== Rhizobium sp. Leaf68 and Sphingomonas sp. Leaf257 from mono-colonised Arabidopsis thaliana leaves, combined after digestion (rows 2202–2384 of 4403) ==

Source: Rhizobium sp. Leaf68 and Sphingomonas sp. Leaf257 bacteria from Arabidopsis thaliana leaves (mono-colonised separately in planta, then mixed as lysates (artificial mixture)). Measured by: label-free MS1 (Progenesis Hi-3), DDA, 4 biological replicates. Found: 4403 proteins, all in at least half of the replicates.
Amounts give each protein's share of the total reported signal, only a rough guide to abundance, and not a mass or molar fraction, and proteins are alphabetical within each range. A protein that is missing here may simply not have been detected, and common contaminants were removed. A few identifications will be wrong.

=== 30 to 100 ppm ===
gene_or_accession	protein_name	organism
1736231.3.peg.1360	Limit dextrin alpha-1,6-maltotetraose-hydrolase (EC 3.2.1.196)	Rhizobium sp. Leaf68
1736231.3.peg.138	Uncharacterized metal-dependent hydrolase YcfH	Rhizobium sp. Leaf68
1736231.3.peg.1467	Ferrochelatase, protoheme ferro-lyase (EC 4.99.1.1)	Rhizobium sp. Leaf68
1736231.3.peg.1510	Addiction module antidote protein	Rhizobium sp. Leaf68
1736231.3.peg.1518	Hemolysins and related proteins containing CBS domains	Rhizobium sp. Leaf68
1736231.3.peg.1558	hypothetical protein	Rhizobium sp. Leaf68
1736231.3.peg.1592	Mll3872 protein	Rhizobium sp. Leaf68
1736231.3.peg.1612	gamma-aminobutyric acid ABC transporter, ATP-binding protein 1	Rhizobium sp. Leaf68
1736231.3.peg.173	Ribosome LSU-associated GTP-binding protein HflX	Rhizobium sp. Leaf68
1736231.3.peg.1738	UPF0070 protein YfgM	Rhizobium sp. Leaf68
1736231.3.peg.1805	Ubiquinol-cytochrome C reductase iron-sulfur subunit (EC 1.10.2.2)	Rhizobium sp. Leaf68
1736231.3.peg.1806	Ubiquinol-cytochrome C reductase, cytochrome B subunit (EC 1.10.2.2)	Rhizobium sp. Leaf68
1736231.3.peg.1984	Conserved uncharacterized protein CreA	Rhizobium sp. Leaf68
1736231.3.peg.2000	hypothetical protein	Rhizobium sp. Leaf68
1736231.3.peg.2063	Excinuclease ABC subunit B	Rhizobium sp. Leaf68
1736231.3.peg.2477	Fructose-1,6-bisphosphatase, Mycobacterial type SUP1 (EC 3.1.3.11)	Rhizobium sp. Leaf68
1736231.3.peg.2600	L,D-transpeptidase	Rhizobium sp. Leaf68
1736231.3.peg.2627	Methyl-accepting chemotaxis sensor/transducer protein	Rhizobium sp. Leaf68
1736231.3.peg.2704		Rhizobium sp. Leaf68
1736231.3.peg.2825	ABC transporter, substrate-binding protein (cluster 1, maltose/g3p/polyamine/iron)	Rhizobium sp. Leaf68
1736231.3.peg.2912	T6SS component TssK (ImpJ/VasE)	Rhizobium sp. Leaf68
1736231.3.peg.2958	ABC transporter, substrate-binding protein (cluster 5, nickel/peptides/opines)	Rhizobium sp. Leaf68
1736231.3.peg.2999	hypothetical protein	Rhizobium sp. Leaf68
1736231.3.peg.3037	Universal stress protein UspA and related nucleotide-binding proteins	Rhizobium sp. Leaf68
1736231.3.peg.3055	PTS IIA-like nitrogen-regulatory protein PtsN	Rhizobium sp. Leaf68
1736231.3.peg.3140	3-deoxy-manno-octulosonate cytidylyltransferase (EC 2.7.7.38)	Rhizobium sp. Leaf68
1736231.3.peg.3437	Fe-containing alcohol dehydrogenase AttL	Rhizobium sp. Leaf68
1736231.3.peg.3688	High-affinity choline uptake protein BetT	Rhizobium sp. Leaf68
1736231.3.peg.3787	Beta-(1-->2)glucan export ATP-binding/permease protein NdvA (EC 3.6.3.42)	Rhizobium sp. Leaf68
1736231.3.peg.381	Aspartyl-tRNA(Asn) amidotransferase subunit C (EC 6.3.5.6) @ Glutamyl-tRNA(Gln) amidotransferase subunit C (EC 6.3.5.7)	Rhizobium sp. Leaf68
1736231.3.peg.3849	Acyl-CoA thioesterase II (EC 3.1.2.-)	Rhizobium sp. Leaf68
1736231.3.peg.3858	Pyridoxal phosphate-containing protein YggS	Rhizobium sp. Leaf68
1736231.3.peg.4060	Glucose-1-phosphate thymidylyltransferase (EC 2.7.7.24)	Rhizobium sp. Leaf68
1736231.3.peg.407	DNA polymerase III alpha subunit (EC 2.7.7.7)	Rhizobium sp. Leaf68
1736231.3.peg.4137	Peptide chain release factor 1	Rhizobium sp. Leaf68
1736231.3.peg.4297	Proline dipeptidase	Rhizobium sp. Leaf68
1736231.3.peg.4546	Phosphate ABC transporter, permease protein PstC (TC 3.A.1.7.1)	Rhizobium sp. Leaf68
1736231.3.peg.4627	4-hydroxyproline epimerase (EC 5.1.1.8)	Rhizobium sp. Leaf68
1736231.3.peg.552	4-hydroxythreonine-4-phosphate dehydrogenase (EC 1.1.1.262)	Rhizobium sp. Leaf68
1736231.3.peg.792	Trans-aconitate 2-methyltransferase (EC 2.1.1.144)	Rhizobium sp. Leaf68
1736231.3.peg.867	FIG00984616: hypothetical protein	Rhizobium sp. Leaf68
1736231.3.peg.935	Cyclopropane-fatty-acyl-phospholipid synthase (EC 2.1.1.79)	Rhizobium sp. Leaf68
1736231.3.peg.953	TPR domain protein	Rhizobium sp. Leaf68
1736309.3.peg.115	putative multi-domain protein	Sphingomonas sp. Leaf257
1736309.3.peg.1744	FIG123464: Polysaccharide export protein	Sphingomonas sp. Leaf257
1736309.3.peg.1879	hypothetical protein	Sphingomonas sp. Leaf257
1736309.3.peg.1902	Sulfur carrier protein FdhD	Sphingomonas sp. Leaf257
1736309.3.peg.1907	Threonine dehydratase, catabolic (EC 4.3.1.19) @ L-serine dehydratase, (PLP)-dependent (EC 4.3.1.17)	Sphingomonas sp. Leaf257
1736309.3.peg.2062	Predicted dye-decolorizing peroxidase (DyP), encapsulated subgroup	Sphingomonas sp. Leaf257
1736309.3.peg.233	Selenoprotein O and cysteine-containing homologs	Sphingomonas sp. Leaf257
1736309.3.peg.2387	Ribosome LSU-associated GTP-binding protein HflX	Sphingomonas sp. Leaf257
1736309.3.peg.2438	Cytochrome O ubiquinol oxidase subunit I (EC 1.10.3.-)	Sphingomonas sp. Leaf257
1736309.3.peg.2485		Sphingomonas sp. Leaf257
1736309.3.peg.2502	RND efflux system, inner membrane transporter	Sphingomonas sp. Leaf257
1736309.3.peg.2548	hypothetical protein	Sphingomonas sp. Leaf257
1736309.3.peg.2554	Arylesterase precursor (EC 3.1.1.2)	Sphingomonas sp. Leaf257
1736309.3.peg.2643	TonB-dependent receptor	Sphingomonas sp. Leaf257
1736309.3.peg.2730	hypothetical protein	Sphingomonas sp. Leaf257
1736309.3.peg.2847	hypothetical protein	Sphingomonas sp. Leaf257
1736309.3.peg.2992	hypothetical protein	Sphingomonas sp. Leaf257
1736309.3.peg.2994	Homoserine O-acetyltransferase (EC 2.3.1.31)	Sphingomonas sp. Leaf257
1736309.3.peg.3364	Succinylarginine dihydrolase (EC 3.5.3.23)	Sphingomonas sp. Leaf257
1736309.3.peg.3423	hypothetical protein	Sphingomonas sp. Leaf257
1736309.3.peg.3511	putative phospholipase D family protein	Sphingomonas sp. Leaf257
1736309.3.peg.3654	Peptidase B (EC 3.4.11.23)	Sphingomonas sp. Leaf257
1736309.3.peg.3660	Anthranilate phosphoribosyltransferase (EC 2.4.2.18)	Sphingomonas sp. Leaf257
1736309.3.peg.3721	Maltodextrin glucosidase (EC 3.2.1.20)	Sphingomonas sp. Leaf257
1736309.3.peg.3771	hypothetical protein	Sphingomonas sp. Leaf257
1736309.3.peg.3807	hypothetical protein	Sphingomonas sp. Leaf257
1736309.3.peg.382	Septum formation protein Maf	Sphingomonas sp. Leaf257
1736309.3.peg.3842	Pterin-4-alpha-carbinolamine dehydratase (EC 4.2.1.96)	Sphingomonas sp. Leaf257
1736309.3.peg.386	Putative protease	Sphingomonas sp. Leaf257
1736309.3.peg.4025	Protease II (EC 3.4.21.83)	Sphingomonas sp. Leaf257
1736309.3.peg.427	Protein translocase subunit SecY	Sphingomonas sp. Leaf257
1736309.3.peg.481	Phenazine biosynthesis protein PhzF like	Sphingomonas sp. Leaf257
1736309.3.peg.593	hypothetical protein	Sphingomonas sp. Leaf257
1736309.3.peg.711	Prephenate dehydratase (EC 4.2.1.51)	Sphingomonas sp. Leaf257
1736309.3.peg.790	Oxidoreductase, short-chain dehydrogenase/reductase family	Sphingomonas sp. Leaf257
1736309.3.peg.857	Pirin	Sphingomonas sp. Leaf257
1736309.3.peg.862	hypothetical protein	Sphingomonas sp. Leaf257
1736309.3.peg.879	hypothetical protein	Sphingomonas sp. Leaf257
1736309.3.peg.927	Flagellar motor rotation protein MotA	Sphingomonas sp. Leaf257
1736309.3.peg.986	tRNA pseudouridine(55) synthase (EC 5.4.99.25)	Sphingomonas sp. Leaf257

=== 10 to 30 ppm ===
id	protein_name	organism
1736231.3.peg.1047	Putrescine transport ATP-binding protein PotG (TC 3.A.1.11.2)	Rhizobium sp. Leaf68
1736231.3.peg.1181	hypothetical protein	Rhizobium sp. Leaf68
1736231.3.peg.1212	Protein translocase subunit SecE	Rhizobium sp. Leaf68
1736231.3.peg.1262	Xylulose kinase (EC 2.7.1.17)	Rhizobium sp. Leaf68
1736231.3.peg.1337	hypothetical protein	Rhizobium sp. Leaf68
1736231.3.peg.1358	hypothetical protein	Rhizobium sp. Leaf68
1736231.3.peg.1488	LSU ribosomal protein L36p @ LSU ribosomal protein L36p, zinc-independent	Rhizobium sp. Leaf68
1736231.3.peg.1500	hypothetical protein	Rhizobium sp. Leaf68
1736231.3.peg.1537	Tol biopolymer transport system, TolR protein	Rhizobium sp. Leaf68
1736231.3.peg.1549	Outer surface protein	Rhizobium sp. Leaf68
1736231.3.peg.1696	Protein containing domains DUF403	Rhizobium sp. Leaf68
1736231.3.peg.1726	Xanthine dehydrogenase, molybdenum binding subunit (EC 1.17.1.4)	Rhizobium sp. Leaf68
1736231.3.peg.1731	Putative oxidoreductase	Rhizobium sp. Leaf68
1736231.3.peg.1891	Phytochrome, two-component sensor histidine kinase (EC 2.7.3.-)	Rhizobium sp. Leaf68
1736231.3.peg.2100	Protein translocase subunit SecY	Rhizobium sp. Leaf68
1736231.3.peg.219	Limit dextrin alpha-1,6-maltotetraose-hydrolase (EC 3.2.1.196)	Rhizobium sp. Leaf68
1736231.3.peg.2361	PTPS-like type 4	Rhizobium sp. Leaf68
1736231.3.peg.2473	putative lipoprotein	Rhizobium sp. Leaf68
1736231.3.peg.2565	Alpha-D-GlcNAc alpha-1,2-L-rhamnosyltransferase (EC 2.4.1.-)	Rhizobium sp. Leaf68
1736231.3.peg.2588	SAM-dependent methyltransferase	Rhizobium sp. Leaf68
1736231.3.peg.2735	Maltodextrin ABC transporter, substrate-binding protein MdxE	Rhizobium sp. Leaf68
1736231.3.peg.2976	Hypothetical protein Oant_3336	Rhizobium sp. Leaf68
1736231.3.peg.3038	Tryptophanyl-tRNA synthetase (EC 6.1.1.2)	Rhizobium sp. Leaf68
1736231.3.peg.3158	Peptide chain release factor 3	Rhizobium sp. Leaf68
1736231.3.peg.319	Phosphohistidine phosphatase SixA	Rhizobium sp. Leaf68
1736231.3.peg.3306	hypothetical protein	Rhizobium sp. Leaf68
1736231.3.peg.332	Cell division organizing protein PopZ	Rhizobium sp. Leaf68
1736231.3.peg.340	ADP-ribose pyrophosphatase of COG1058 family (EC 3.6.1.13)	Rhizobium sp. Leaf68
1736231.3.peg.3483	D-alanyl-D-alanine carboxypeptidase (EC 3.4.16.4)	Rhizobium sp. Leaf68
1736231.3.peg.3587	Hydroxyacylglutathione hydrolase (EC 3.1.2.6)	Rhizobium sp. Leaf68
1736231.3.peg.3721	Dipeptidyl carboxypeptidase Dcp (EC 3.4.15.5)	Rhizobium sp. Leaf68
1736231.3.peg.3799	pyridoxal-phosphate dependent enzyme family protein	Rhizobium sp. Leaf68
1736231.3.peg.3932	PTS system permease (IIAMan), nitrogen regulatory IIA protein	Rhizobium sp. Leaf68
1736231.3.peg.4252	NAD(P) transhydrogenase N-domain of subunit alpha (EC 1.6.1.2) / NAD(P) transhydrogenase C-domain of subunit alpha (EC 1.6.1.2)	Rhizobium sp. Leaf68
1736231.3.peg.4332	hypothetical protein	Rhizobium sp. Leaf68
1736231.3.peg.4370	Shikimate kinase I (EC 2.7.1.71)	Rhizobium sp. Leaf68
1736231.3.peg.4402	Cyclohexadienyl dehydrogenase (EC 1.3.1.12)(EC 1.3.1.43)	Rhizobium sp. Leaf68
1736231.3.peg.4416	Exopolyphosphatase (EC 3.6.1.11)	Rhizobium sp. Leaf68
1736231.3.peg.4429	Glutathione S-transferase family protein	Rhizobium sp. Leaf68
1736231.3.peg.4534	Deoxycytidine triphosphate deaminase (EC 3.5.4.13)	Rhizobium sp. Leaf68
1736231.3.peg.4636	LSU ribosomal protein L34p	Rhizobium sp. Leaf68
1736231.3.peg.500	hypothetical protein	Rhizobium sp. Leaf68
1736231.3.peg.513	hypothetical protein	Rhizobium sp. Leaf68
1736231.3.peg.590	LysM domain protein	Rhizobium sp. Leaf68
1736231.3.peg.627	Mll7752 protein	Rhizobium sp. Leaf68
1736231.3.peg.665	OsmC/Ohr family protein	Rhizobium sp. Leaf68
1736231.3.peg.826	Betaine aldehyde dehydrogenase (EC 1.2.1.8)	Rhizobium sp. Leaf68
1736231.3.peg.876	THIO:disulfide Interchange Protein	Rhizobium sp. Leaf68
1736231.3.peg.929	Benzoate 1,2-dioxygenase (EC 1.14.12.10)	Rhizobium sp. Leaf68
1736231.3.peg.937	Phosphoribosylamine--glycine ligase (EC 6.3.4.13)	Rhizobium sp. Leaf68
1736231.3.peg.949	Protease sohB	Rhizobium sp. Leaf68
1736309.3.peg.1018	hypothetical protein	Sphingomonas sp. Leaf257
1736309.3.peg.1071	Type I secretion outer membrane protein, TolC family	Sphingomonas sp. Leaf257
1736309.3.peg.1076	hypothetical protein	Sphingomonas sp. Leaf257
1736309.3.peg.1112	Ferredoxin reductase	Sphingomonas sp. Leaf257
1736309.3.peg.1148	Propionyl-CoA carboxylase carboxyl transferase subunit (EC 6.4.1.3)	Sphingomonas sp. Leaf257
1736309.3.peg.1211	CopG protein	Sphingomonas sp. Leaf257
1736309.3.peg.1270	polysaccharide biosynthesis protein CapD	Sphingomonas sp. Leaf257
1736309.3.peg.1342	Efflux transport system, outer membrane factor (OMF) lipoprotein	Sphingomonas sp. Leaf257
1736309.3.peg.1503	Two-component system response regulator QseB	Sphingomonas sp. Leaf257
1736309.3.peg.1733	pyridoxal-phosphate dependent enzyme family protein	Sphingomonas sp. Leaf257
1736309.3.peg.1764	N4-(beta-N-acetylglucosaminyl)-L-asparaginase, putative	Sphingomonas sp. Leaf257
1736309.3.peg.1773	TonB-dependent receptor	Sphingomonas sp. Leaf257
1736309.3.peg.1864	Cell division protein FtsA	Sphingomonas sp. Leaf257
1736309.3.peg.1942	TonB-dependent receptor	Sphingomonas sp. Leaf257
1736309.3.peg.1948	Phytochrome, two-component sensor histidine kinase (EC 2.7.3.-)	Sphingomonas sp. Leaf257
1736309.3.peg.2100	hypothetical protein	Sphingomonas sp. Leaf257
1736309.3.peg.2117	hypothetical protein	Sphingomonas sp. Leaf257
1736309.3.peg.224	3-ketoacyl-CoA thiolase (EC 2.3.1.16) @ Acetyl-CoA acetyltransferase (EC 2.3.1.9)	Sphingomonas sp. Leaf257
1736309.3.peg.2321	hypothetical protein	Sphingomonas sp. Leaf257
1736309.3.peg.2473	Phosphate ABC transporter, substrate-binding protein PstS (TC 3.A.1.7.1)	Sphingomonas sp. Leaf257
1736309.3.peg.2477	Phosphate transport system regulatory protein PhoU	Sphingomonas sp. Leaf257
1736309.3.peg.2501	Efflux transport system, outer membrane factor (OMF) lipoprotein	Sphingomonas sp. Leaf257
1736309.3.peg.2507	Glycosyltransferase	Sphingomonas sp. Leaf257
1736309.3.peg.2783	hypothetical protein	Sphingomonas sp. Leaf257
1736309.3.peg.2964	Phosphate:acyl-ACP acyltransferase PlsX (EC 2.3.1.n2)	Sphingomonas sp. Leaf257
1736309.3.peg.3200	Lactoylglutathione lyase (EC 4.4.1.5)	Sphingomonas sp. Leaf257
1736309.3.peg.3536	ATP-dependent DNA helicase RecG (EC 3.6.4.12)	Sphingomonas sp. Leaf257
1736309.3.peg.3543	NAD kinase (EC 2.7.1.23)	Sphingomonas sp. Leaf257
1736309.3.peg.3820	Signal peptidase I (EC 3.4.21.89)	Sphingomonas sp. Leaf257
1736309.3.peg.3824	Cytochrome c oxidase polypeptide II (EC 1.9.3.1)	Sphingomonas sp. Leaf257
1736309.3.peg.3960	Glycerol-3-phosphate dehydrogenase	Sphingomonas sp. Leaf257
1736309.3.peg.3961	N(6)-L-threonylcarbamoyladenine synthase (EC 2.3.1.234)	Sphingomonas sp. Leaf257
1736309.3.peg.4064	hypothetical protein	Sphingomonas sp. Leaf257
1736309.3.peg.4122	Acid phosphatase (EC 3.1.3.2)	Sphingomonas sp. Leaf257
1736309.3.peg.4160	hypothetical protein	Sphingomonas sp. Leaf257
1736309.3.peg.4212	hypothetical protein	Sphingomonas sp. Leaf257
1736309.3.peg.44	N-succinyl-L,L-diaminopimelate desuccinylase (EC 3.5.1.18)	Sphingomonas sp. Leaf257
1736309.3.peg.456	Quinone oxidoreductase (EC 1.6.5.5)	Sphingomonas sp. Leaf257
1736309.3.peg.462	hypothetical protein	Sphingomonas sp. Leaf257
1736309.3.peg.463	(2E,6E)-farnesyl diphosphate synthase (EC 2.5.1.10)	Sphingomonas sp. Leaf257
1736309.3.peg.538	hypothetical protein	Sphingomonas sp. Leaf257
1736309.3.peg.58	Phosphopantothenoylcysteine decarboxylase (EC 4.1.1.36) / Phosphopantothenoylcysteine synthetase (EC 6.3.2.5)	Sphingomonas sp. Leaf257
1736309.3.peg.710	NADH pyrophosphatase (EC 3.6.1.22), decaps 5'-NAD modified RNA	Sphingomonas sp. Leaf257
1736309.3.peg.737	hypothetical protein	Sphingomonas sp. Leaf257
1736309.3.peg.767	DNA topoisomerase IV subunit B (EC 5.99.1.3)	Sphingomonas sp. Leaf257
1736309.3.peg.815	hypothetical protein	Sphingomonas sp. Leaf257
1736309.3.peg.827	Threonylcarbamoyl-AMP synthase (EC 2.7.7.87) / SUA5 domain with internal deletion	Sphingomonas sp. Leaf257
1736309.3.peg.923	hypothetical protein	Sphingomonas sp. Leaf257
1736309.3.peg.978	mRNA 3-end processing factor	Sphingomonas sp. Leaf257